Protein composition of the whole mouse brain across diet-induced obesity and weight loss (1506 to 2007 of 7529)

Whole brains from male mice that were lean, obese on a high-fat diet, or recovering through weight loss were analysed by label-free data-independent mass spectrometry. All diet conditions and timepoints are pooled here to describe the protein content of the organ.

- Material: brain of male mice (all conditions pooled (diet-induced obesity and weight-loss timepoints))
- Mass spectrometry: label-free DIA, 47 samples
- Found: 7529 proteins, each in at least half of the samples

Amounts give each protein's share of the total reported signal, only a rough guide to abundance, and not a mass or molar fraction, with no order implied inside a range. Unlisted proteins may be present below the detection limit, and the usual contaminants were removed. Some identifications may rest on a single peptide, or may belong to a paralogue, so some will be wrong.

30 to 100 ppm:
gene	name
Abcb7	Iron-sulfur clusters transporter ABCB7, mitochondrial
Abcc1	Multidrug resistance-associated protein 1
Abhd10	Palmitoyl-protein thioesterase ABHD10, mitochondrial
Abhd16a	Phosphatidylserine lipase ABHD16A
Abhd6	Monoacylglycerol lipase ABHD6
Ablim1	Actin-binding LIM protein 1
Acaa1a	3-ketoacyl-CoA thiolase A, peroxisomal
Acadsb	Short/branched chain specific acyl-CoA dehydrogenase, mitochondrial
Acan	Aggrecan core protein
Aco1	Cytoplasmic aconitate hydratase
Acot1	Acyl-coenzyme A thioesterase 1
Acot11	Acyl-coenzyme A thioesterase 11
Actr10	Actin-related protein 10
Adap2	Arf-GAP with dual PH domain-containing protein 2
Adcy5	Adenylate cyclase type 5
Adissp	Adipose-secreted signaling protein
Ado	2-aminoethanethiol dioxygenase
Adrm1	Proteasomal ubiquitin receptor ADRM1
Agap1	Arf-GAP with GTPase, ANK repeat and PH domain-containing protein 1
Agap3	Arf-GAP with GTPase, ANK repeat and PH domain-containing protein 3
Agfg1	Arf-GAP domain and FG repeat-containing protein 1
Agpat1	1-acyl-sn-glycerol-3-phosphate acyltransferase alpha
Ahdc1	Transcription factor Gibbin
Ak5	Adenylate kinase isoenzyme 5
Akap12	A-kinase anchor protein 12
Aldh1b1	Aldehyde dehydrogenase X, mitochondrial
Aldh4a1	Delta-1-pyrroline-5-carboxylate dehydrogenase, mitochondrial
Alyref	THO complex subunit 4
Ampd3	AMP deaminase 3
Anxa2	Annexin A2
Ap3m1	AP-3 complex subunit mu-1
Apeh	Acylamino-acid-releasing enzyme
Apex1	DNA repair nuclease/redox regulator APEX1
Api5	Apoptosis inhibitor 5
Apmap	Adipocyte plasma membrane-associated protein
Apoa1	Apolipoprotein A-I
Arcn1	Coatomer subunit delta
Arfip2	Arfaptin-2
Arhgap26	Rho GTPase-activating protein 26
Arhgef2	Rho guanine nucleotide exchange factor 2
Arhgef6	Rho guanine nucleotide exchange factor 6
Arhgef9	Rho guanine nucleotide exchange factor 9
Arpp19	cAMP-regulated phosphoprotein 19
Arr3	Arrestin-C
As3mt	Arsenite methyltransferase
Asap1	Arf-GAP with SH3 domain, ANK repeat and PH domain-containing protein 1
Asl	Argininosuccinate lyase
Asns	Asparagine synthetase [glutamine-hydrolyzing]
Atad1	Outer mitochondrial transmembrane helix translocase
Atcay	Caytaxin
Atg3	Ubiquitin-like-conjugating enzyme ATG3
Atox1	Copper transport protein ATOX1
Atpaf1	ATP synthase mitochondrial F1 complex assembly factor 1
Atxn10	Ataxin-10
Babam1	BRISC and BRCA1-A complex member 1
Bag5	BAG family molecular chaperone regulator 5
Banf1	Barrier-to-autointegration factor
Bcap31	B-cell receptor-associated protein 31
Bcl2l1	Bcl-2-like protein 1
Blvrb	Flavin reductase (NADPH)
Bola1	BolA-like protein 1
Bola2	BolA-like protein 2
C1qa	Complement C1q subcomponent subunit A
C1qb	Complement C1q subcomponent subunit B
Ca14	Carbonic anhydrase 14
Ca4	Carbonic anhydrase 4
Cab39l	Calcium-binding protein 39-like
Cacna1a	Voltage-dependent P/Q-type calcium channel subunit alpha-1A
Cacna2d2	Voltage-dependent calcium channel subunit alpha-2/delta-2
Cacng8	Voltage-dependent calcium channel gamma-8 subunit
Calu	Calumenin
Camk1	Calcium/calmodulin-dependent protein kinase type 1
Camk1d	Calcium/calmodulin-dependent protein kinase type 1D
Camk4	Calcium/calmodulin-dependent protein kinase type IV
Caprin1	Caprin-1
Carhsp1	Calcium-regulated heat stable protein 1
Carm1	Histone-arginine methyltransferase CARM1
Cbr3	Carbonyl reductase [NADPH] 3
Cbx3	Chromobox protein homolog 3
Ccar2	Cell cycle and apoptosis regulator protein 2
Cd81	CD81 antigen
Cd99	CD99 antigen
Cdk16	Cyclin-dependent kinase 16
Cept1	Choline/ethanolaminephosphotransferase 1
Chchd2	Coiled-coil-helix-coiled-coil-helix domain-containing protein 2
Chordc1	Cysteine and histidine-rich domain-containing protein 1
Chp1	Calcineurin B homologous protein 1
Cirbp	Cold-inducible RNA-binding protein
Cisd2	CDGSH iron-sulfur domain-containing protein 2
Clic1	Chloride intracellular channel protein 1
Clip2	CAP-Gly domain-containing linker protein 2
Clpp	ATP-dependent Clp protease proteolytic subunit, mitochondrial
Clvs1	Clavesin-1
Clybl	Citramalyl-CoA lyase, mitochondrial
Cmas	N-acylneuraminate cytidylyltransferase
Cmpk2	UMP-CMP kinase 2, mitochondrial
Cmtm5	CKLF-like MARVEL transmembrane domain-containing protein 5
Cnn3	Calponin-3
Cnpy2	Protein canopy homolog 2
Coasy	Bifunctional coenzyme A synthase
Copb1	Coatomer subunit beta
Copb2	Coatomer subunit beta'
Cops6	COP9 signalosome complex subunit 6
Cops7a	COP9 signalosome complex subunit 7a
Coq9	Ubiquinone biosynthesis protein COQ9, mitochondrial
Coro1b	Coronin-1B
Coro2a	Coronin-2A
Cox20	Cytochrome c oxidase assembly protein COX20, mitochondrial
Cpne1	Copine-1
Cpne4	Copine-4
Cryzl2	Quinone oxidoreductase-like protein 2
Csnk1e	Casein kinase I isoform epsilon
Csnk2a2	Casein kinase II subunit alpha'
Ctsb	Cathepsin B
Cygb	Cytoglobin
Cyp46a1	Cholesterol 24-hydroxylase
Cystm1	Cysteine-rich and transmembrane domain-containing protein 1
Dag1	Dystroglycan 1
Dclk2	Serine/threonine-protein kinase DCLK2
Dctn4	Dynactin subunit 4
Dcx	Neuronal migration protein doublecortin
Ddost	Dolichyl-diphosphooligosaccharide--protein glycosyltransferase 48 kDa subunit
Denr	Density-regulated protein
Dhrs1	Dehydrogenase/reductase SDR family member 1
Diras1	GTP-binding protein Di-Ras1
Dlgap1	Disks large-associated protein 1
Dmxl1	DmX-like protein 1
Dnaja3	DnaJ homolog subfamily A member 3, mitochondrial
Dnajb11	DnaJ homolog subfamily B member 11
Dnajb2	DnaJ homolog subfamily B member 2
Dnajb6	DnaJ homolog subfamily B member 6
Dnajc11	DnaJ homolog subfamily C member 11
Drg2	Developmentally-regulated GTP-binding protein 2
Dst	Dystonin
Dync1i2	Cytoplasmic dynein 1 intermediate chain 2
Eci2	Enoyl-CoA delta isomerase 2
Ecpas	Proteasome adapter and scaffold protein ECM29
Edf1	Endothelial differentiation-related factor 1
Eea1	Early endosome antigen 1
Efl1	Elongation factor-like GTPase 1
Ehd1	EH domain-containing protein 1
Eif2s3x	Eukaryotic translation initiation factor 2 subunit 3, X-linked
Eif3a	Eukaryotic translation initiation factor 3 subunit A
Eif3b	Eukaryotic translation initiation factor 3 subunit B
Eif3e	Eukaryotic translation initiation factor 3 subunit E
Eif3f	Eukaryotic translation initiation factor 3 subunit F
Eif3j1	Eukaryotic translation initiation factor 3 subunit J-A
Eif4e	Eukaryotic translation initiation factor 4E
Eif5	Eukaryotic translation initiation factor 5
Emc1	ER membrane protein complex subunit 1
Enpp6	Glycerophosphocholine cholinephosphodiesterase ENPP6
Ensa	Alpha-endosulfine
Entpd2	Ectonucleoside triphosphate diphosphohydrolase 2
Epm2aip1	EPM2A-interacting protein 1
Epn2	Epsin-2
Eps8	Epidermal growth factor receptor kinase substrate 8
Etf1	Eukaryotic peptide chain release factor subunit 1
Ethe1	Persulfide dioxygenase ETHE1, mitochondrial
Exoc4	Exocyst complex component 4
F3	Tissue factor
Fabp7	Fatty acid-binding protein, brain
Fahd1	Oxaloacetate tautomerase FAHD1, mitochondrial
Fam136a	Protein FAM136A
Fam171a2	Protein FAM171A2
Fam98b	Protein FAM98B
Farsa	Phenylalanine--tRNA ligase alpha subunit
Fbxl16	F-box/LRR-repeat protein 16
Fbxl22	F-box and leucine-rich protein 22
Fermt2	Fermitin family homolog 2
Fgf1	Fibroblast growth factor 1
Fgf12	Fibroblast growth factor 12
Fhl1	Four and a half LIM domains protein 1
Fkbp3	Peptidyl-prolyl cis-trans isomerase FKBP3
Flna	Filamin-A
Fnbp1	Formin-binding protein 1
Folh1	Glutamate carboxypeptidase 2
Fry	Protein furry homolog
Fyn	Tyrosine-protein kinase Fyn
Gaa	Lysosomal alpha-glucosidase
Gabarapl1	Gamma-aminobutyric acid receptor-associated protein-like 1
Gabrb2	Gamma-aminobutyric acid receptor subunit beta-2
Gabrb3	Gamma-aminobutyric acid receptor subunit beta-3
Gabrg2	Gamma-aminobutyric acid receptor subunit gamma-2
Gart	Trifunctional purine biosynthetic protein adenosine-3
Gas7	Growth arrest-specific protein 7
Gatd1	Glutamine amidotransferase-like class 1 domain-containing protein 1
Gclc	Glutamate--cysteine ligase catalytic subunit
Gdpd1	Lysophospholipase D GDPD1
Ggct	Gamma-glutamylcyclotransferase
Ggt7	Glutathione hydrolase 7
Gk2	Glycerol kinase 2
Gng2	Guanine nucleotide-binding protein G(I)/G(S)/G(O) subunit gamma-2
Gnl1	Guanine nucleotide-binding protein-like 1
Gpr37	Prosaposin receptor GPR37
Gria3	Glutamate receptor 3
Grid2	Glutamate receptor ionotropic, delta-2
Gsk3a	Glycogen synthase kinase-3 alpha
Gspt1	Eukaryotic peptide chain release factor GTP-binding subunit ERF3A
Gsr	Glutathione reductase, mitochondrial
Gss	Glutathione synthetase
Gstz1	Maleylacetoacetate isomerase
Gucy1b1	Guanylate cyclase soluble subunit beta-1
Gyg1	Glycogenin-1
Hadh	Hydroxyacyl-coenzyme A dehydrogenase, mitochondrial
Hapln4	Hyaluronan and proteoglycan link protein 4
Hdac1	Histone deacetylase 1
Hexb	Beta-hexosaminidase subunit beta
Hgs	Hepatocyte growth factor-regulated tyrosine kinase substrate
Hint3	Adenosine 5'-monophosphoramidase HINT3
Hmox2	Heme oxygenase 2
Hsd17b8	(3R)-3-hydroxyacyl-CoA dehydrogenase
Hsdl1	Inactive hydroxysteroid dehydrogenase-like protein 1
Iars1	Isoleucine--tRNA ligase, cytoplasmic
Idi1	Isopentenyl-diphosphate Delta-isomerase 1
Ier3ip1	Immediate early response 3-interacting protein 1
Ilf3	Interleukin enhancer-binding factor 3
Inpp4a	Inositol polyphosphate-4-phosphatase type I A
Ipo7	Importin-7
Ipo9	Importin-9
Isoc1	Isochorismatase domain-containing protein 1
Itgb8	Integrin beta-8
Itsn1	Intersectin-1
Kars1	Lysine--tRNA ligase
Kcnma1	Calcium-activated potassium channel subunit alpha-1
Kctd16	BTB/POZ domain-containing protein KCTD16
Kgd4	Alpha-ketoglutarate dehydrogenase component 4
Kif5a	Kinesin heavy chain isoform 5A
Lamp1	Lysosome-associated membrane glycoprotein 1
Lamp5	Lysosome-associated membrane glycoprotein 5
Lamtor1	Ragulator complex protein LAMTOR1
Lars1	Leucine--tRNA ligase, cytoplasmic
Lbp	Lipopolysaccharide-binding protein
Lnpk	Endoplasmic reticulum junction formation protein lunapark
Lrp1	Prolow-density lipoprotein receptor-related protein 1
Lrrc47	Leucine-rich repeat-containing protein 47
Lrrc59	Leucine-rich repeat-containing protein 59
Lrrc7	Leucine-rich repeat-containing protein 7
Lsm3	U6 snRNA-associated Sm-like protein LSm3
Lypla2	Acyl-protein thioesterase 2
Lyrm4	LYR motif-containing protein 4
Map1lc3a	Microtubule-associated protein 1 light chain 3 alpha
Map2k4	Dual specificity mitogen-activated protein kinase kinase 4
Map6d1	MAP6 domain-containing protein 1
Map7d2	MAP7 domain-containing protein 2
Mapk10	Mitogen-activated protein kinase 10
Mapk8	Mitogen-activated protein kinase 8
Mapk8ip3	C-Jun-amino-terminal kinase-interacting protein 3
Mat2b	Methionine adenosyltransferase 2 subunit beta
Mccc2	Methylcrotonoyl-CoA carboxylase beta chain, mitochondrial
Mdp1	Magnesium-dependent phosphatase 1
Mecr	Enoyl-[acyl-carrier-protein] reductase, mitochondrial
Mff	Mitochondrial fission factor
Mink1	Misshapen-like kinase 1
Mlf2	Myeloid leukemia factor 2
Mon2	Protein MON2 homolog
Mpc1	Mitochondrial pyruvate carrier 1
Mpc2	Mitochondrial pyruvate carrier 2
Mpdu1	Mannose-P-dolichol utilization defect 1 protein
Mras	Ras-related protein M-Ras
Msn	Moesin
Mtrex	Exosome RNA helicase MTR4
Mtx2	Metaxin-2
Myadm	Myeloid-associated differentiation marker
Myo6	Unconventional myosin-VI
Naa35	N-alpha-acetyltransferase 35, NatC auxiliary subunit
Naaa	N-acylethanolamine-hydrolyzing acid amidase
Ndufs5	NADH dehydrogenase [ubiquinone] iron-sulfur protein 5
Necab1	N-terminal EF-hand calcium-binding protein 1
Necab2	N-terminal EF-hand calcium-binding protein 2
Nedd4l	E3 ubiquitin-protein ligase NEDD4-like
Nif3l1	NIF3-like protein 1
Nit1	Deaminated glutathione amidase
Nktr	NK-tumor recognition protein
Nlgn2	Neuroligin-2
Nmt1	Glycylpeptide N-tetradecanoyltransferase 1
Nol3	Nucleolar protein 3
Nomo1	BOS complex subunit NOMO1
Nptxr	Neuronal pentraxin receptor
Nrbp2	Nuclear receptor-binding protein 2
Nup214	Nuclear pore complex protein Nup214
Nutf2	Nuclear transport factor 2
Ociad2	OCIA domain-containing protein 2
Opa3	Optic atrophy 3 protein homolog
Osbpl8	Oxysterol-binding protein-related protein 8
Pabpn1	Polyadenylate-binding protein 2
Pafah1b3	Platelet-activating factor acetylhydrolase IB subunit alpha1
Pak2	Serine/threonine-protein kinase PAK 2
Pakap	PALM2-AKAP2 fusion protein
Pals1	Protein PALS1
Pck2	Phosphoenolpyruvate carboxykinase [GTP], mitochondrial
Pde1c	Dual specificity calcium/calmodulin-dependent 3',5'-cyclic nucleotide phosphodiesterase 1C
Pdia4	Protein disulfide-isomerase A4
Pdk2	[Pyruvate dehydrogenase (acetyl-transferring)] kinase isozyme 2, mitochondrial
Pelo	Protein pelota homolog
Pepd	Xaa-Pro dipeptidase
Pfas	Phosphoribosylformylglycinamidine synthase
Pfdn1	Prefoldin subunit 1
Pfdn5	Prefoldin subunit 5
Pfdn6	Prefoldin subunit 6
Pgam5	Serine/threonine-protein phosphatase PGAM5, mitochondrial
Pgm3	Phosphoacetylglucosamine mutase
Pgrmc2	Membrane-associated progesterone receptor component 2
Phactr1	Phosphatase and actin regulator 1
Picalm	Phosphatidylinositol-binding clathrin assembly protein
Pithd1	PITH domain-containing protein 1
Pitpnc1	Cytoplasmic phosphatidylinositol transfer protein 1
Pitpnm1	Membrane-associated phosphatidylinositol transfer protein 1
Pkp4	Plakophilin-4
Plaa	Phospholipase A-2-activating protein
Plbd2	Putative phospholipase B-like 2
Plcl2	Inactive phospholipase C-like protein 2
Plppr4	Phospholipid phosphatase-related protein type 4
Plxna1	Plexin-A1
Plxnb1	Plexin-B1
Pnp	Purine nucleoside phosphorylase
Pnpo	Pyridoxine-5'-phosphate oxidase
Ppm1e	Protein phosphatase 1E
Ppm1f	Protein phosphatase 1F
Ppp1r14a	Protein phosphatase 1 regulatory subunit 14A
Ppp2r5c	Serine/threonine-protein phosphatase 2A 56 kDa regulatory subunit gamma isoform
Ppp5c	Serine/threonine-protein phosphatase 5
Prkacb	cAMP-dependent protein kinase catalytic subunit beta
Prkcd	Protein kinase C delta type
Prpsap2	Phosphoribosyl pyrophosphate synthase-associated protein 2
Prrt1	Proline-rich transmembrane protein 1
Prune2	Protein prune homolog 2
Psmc4	26S proteasome regulatory subunit 6B
Psmd1	26S proteasome non-ATPase regulatory subunit 1
Psmd11	26S proteasome non-ATPase regulatory subunit 11
Psmd14	26S proteasome non-ATPase regulatory subunit 14
Psmd2	26S proteasome non-ATPase regulatory subunit 2
Psmd6	26S proteasome non-ATPase regulatory subunit 6
Psme1	Proteasome activator complex subunit 1
Psph	Phosphoserine phosphatase
Pter	N-acetyltaurine hydrolase
Ptges2	Prostaglandin E synthase 2
Ptgr2	Prostaglandin reductase 2
Ptgr3	Prostaglandin reductase-3
Ptpn11	Tyrosine-protein phosphatase non-receptor type 11
Ptpn23	Tyrosine-protein phosphatase non-receptor type 23
Ptpra	Receptor-type tyrosine-protein phosphatase alpha
Ptprd	Receptor-type tyrosine-protein phosphatase delta
Ptpre	Receptor-type tyrosine-protein phosphatase epsilon
Ptprs	Receptor-type tyrosine-protein phosphatase S
Puf60	Poly(U)-binding-splicing factor PUF60
Qki	KH domain-containing RNA-binding protein QKI
Rab35	Ras-related protein Rab-35
Rab39b	Ras-related protein Rab-39B
Rab3b	Ras-related protein Rab-3B
Rab3gap2	Rab3 GTPase-activating protein non-catalytic subunit
Rab4b	Ras-related protein Rab-4B
Rab8b	Ras-related protein Rab-8B
Rabgef1	Rab5 GDP/GTP exchange factor
Rabl6	Rab-like protein 6
Raf1	RAF proto-oncogene serine/threonine-protein kinase
Raly	RNA-binding protein Raly
Rap1b	Ras-related protein Rap-1b
Rap2b	Ras-related protein Rap-2b
Rapgef2	Rap guanine nucleotide exchange factor 2
Rapgef4	Rap guanine nucleotide exchange factor 4
Rars1	Arginine--tRNA ligase, cytoplasmic
Rasal1	RasGAP-activating-like protein 1
Rbm3	RNA-binding protein 3
Rbm8a	RNA-binding protein 8A
Rbx1	E3 ubiquitin-protein ligase RBX1
Rcn2	Reticulocalbin-2
Reep5	Receptor expression-enhancing protein 5
Rims1	Regulating synaptic membrane exocytosis protein 1
Rnf214	RING finger protein 214
Rpl11	Large ribosomal subunit protein uL5
Rpl36	Large ribosomal subunit protein eL36
Rpl38	Large ribosomal subunit protein eL38
Rpl39	Large ribosomal subunit protein eL39
Rps17	Small ribosomal subunit protein eS17
Rps24	Small ribosomal subunit protein eS24
Rps26	Small ribosomal subunit protein eS26
Rps27	Small ribosomal subunit protein eS27
Rps27l	Small ribosomal subunit protein eS27-like
Rps29	Small ribosomal subunit protein uS14
Rraga	Ras-related GTP-binding protein A
Rras	Ras-related protein R-Ras
RTRAF	RNA transcription, translation and transport factor protein
Ruvbl1	RuvB-like 1
Ruvbl2	RuvB-like 2
S1pr1	Sphingosine 1-phosphate receptor 1
Sbf1	Myotubularin-related protein 5
Scamp4	Secretory carrier-associated membrane protein 4
Sclt1	Sodium channel and clathrin linker 1
Scn1b	Sodium channel regulatory subunit beta-1
Sco2	Protein SCO2 homolog, mitochondrial
Sdhd	Succinate dehydrogenase [ubiquinone] cytochrome b small subunit, mitochondrial
Sec23a	Protein transport protein Sec23A
Sec31a	Protein transport protein Sec31A
Sec61b	Protein transport protein Sec61 subunit beta
Septin2	Septin-2
Serbp1	SERPINE1 mRNA-binding protein 1
Sez6l2	Seizure 6-like protein 2
Sh3gl3	Endophilin-A3
Sh3glb1	Endophilin-B1
Shank1	SH3 and multiple ankyrin repeat domains protein 1
Shank3	SH3 and multiple ankyrin repeat domains protein 3
Shisa4	Protein shisa-4
Shmt2	Serine hydroxymethyltransferase, mitochondrial
Slc16a1	Monocarboxylate transporter 1
Slc1a6	Excitatory amino acid transporter 4
Slc25a10	Mitochondrial dicarboxylate carrier
Slc25a23	Mitochondrial adenyl nucleotide antiporter SLC25A23
Slc25a25	Mitochondrial adenyl nucleotide antiporter SLC25A25
Slc7a14	Solute carrier family 7 member 14
Smarcc2	SWI/SNF complex subunit SMARCC2
Smg1	Serine/threonine-protein kinase SMG1
Snd1	Staphylococcal nuclease domain-containing protein 1
Snph	Syntaphilin
Snrnp70	U1 small nuclear ribonucleoprotein 70 kDa
Snrpa	U1 small nuclear ribonucleoprotein A
Snrpd2	Small nuclear ribonucleoprotein Sm D2
Snx2	Sorting nexin-2
Snx27	Sorting nexin-27
Snx5	Sorting nexin-5
Sorbs2	Sorbin and SH3 domain-containing protein 2
Sparcl1	SPARC-like protein 1
Spcs2	Signal peptidase complex subunit 2
Src	Proto-oncogene tyrosine-protein kinase Src
Srp54	Signal recognition particle subunit SRP54
Srr	Serine racemase
Ssb	Lupus La protein homolog
Ssbp1	Single-stranded DNA-binding protein, mitochondrial
Stk24	Serine/threonine-protein kinase 24
Stk39	STE20/SPS1-related proline-alanine-rich protein kinase
Stoml2	Stomatin-like protein 2, mitochondrial
Strap	Serine-threonine kinase receptor-associated protein
Strn	Striatin
Strn3	Striatin-3
Stub1	E3 ubiquitin-protein ligase CHIP
Stx12	Syntaxin-12
Stx6	Syntaxin-6
Stxbp5	Syntaxin-binding protein 5
Stxbp6	Syntaxin-binding protein 6
Suclg2	Succinate--CoA ligase [GDP-forming] subunit beta, mitochondrial
Sult4a1	Sulfotransferase 4A1
Synj2bp	Synaptojanin-2-binding protein
Syt11	Synaptotagmin-11
Syt7	Synaptotagmin-7
Tagln	Transgelin
Tbc1d10b	TBC1 domain family member 10B
Tbc1d24	TBC1 domain family member 24
Tbca	Tubulin-specific chaperone A
Terf1	Telomeric repeat-binding factor 1
Thbs1	Thrombospondin-1
Thnsl1	Threonine synthase-like 1
Thop1	Thimet oligopeptidase
Thrap3	Thyroid hormone receptor-associated protein 3
Tln1	Talin-1
Tln2	Talin-2
Tm9sf2	Transmembrane 9 superfamily member 2
Tmed10	Transmembrane emp24 domain-containing protein 10
Tmem11	Transmembrane protein 11, mitochondrial
Tmem126a	Transmembrane protein 126A
Tmem33	Transmembrane protein 33
Tmod1	Tropomodulin-1
Tmx3	Protein disulfide-isomerase TMX3
Tomm34	Mitochondrial import receptor subunit TOM34
Tpm4	Tropomyosin alpha-4 chain
Tra2b	Transformer-2 protein homolog beta
Trap1	Heat shock protein 75 kDa, mitochondrial
Trappc3	Trafficking protein particle complex subunit 3
Trappc5	Trafficking protein particle complex subunit 5
Trim3	Tripartite motif-containing protein 3
Trim9	E3 ubiquitin-protein ligase TRIM9
Trmt112	Multifunctional methyltransferase subunit TRM112-like protein
Tsc22d1	TSC22 domain family protein 1
Tsc22d3	TSC22 domain family protein 3
Ttn	Titin
Twf2	Twinfilin-2
Txndc17	Thioredoxin domain-containing protein 17
Uba6	Ubiquitin-like modifier-activating enzyme 6
Ube2o	(E3-independent) E2 ubiquitin-conjugating enzyme UBE2O
Ube2v2	Ubiquitin-conjugating enzyme E2 variant 2
Ube3a	Ubiquitin-protein ligase E3A
Ubfd1	Ubiquitin domain-containing protein UBFD1
Ufc1	Ubiquitin-fold modifier-conjugating enzyme 1
Ufd1	Ubiquitin recognition factor in ER-associated degradation protein 1
Upf1	Regulator of nonsense transcripts 1
Uqcrh	Cytochrome b-c1 complex subunit 6, mitochondrial
Uso1	General vesicular transport factor p115
Vamp1	Vesicle-associated membrane protein 1
Vma21	Vacuolar ATPase assembly integral membrane protein Vma21
Vps45	Vacuolar protein sorting-associated protein 45
Vps51	Vacuolar protein sorting-associated protein 51 homolog
Vta1	Vacuolar protein sorting-associated protein VTA1 homolog
Vti1b	Vesicle transport through interaction with t-SNAREs homolog 1B
Vwa5a	von Willebrand factor A domain-containing protein 5A
Wasf3	Actin-binding protein WASF3
Wasl	Actin nucleation-promoting factor WASL
Wdr47	WD repeat-containing protein 47
Wdr48	WD repeat-containing protein 48
Wfs1	Wolframin
Wnk2	Serine/threonine-protein kinase WNK2
Xpnpep1	Xaa-Pro aminopeptidase 1
Xpo7	Exportin-7
Xrcc1	DNA repair protein XRCC1
Yars2	Tyrosine--tRNA ligase, mitochondrial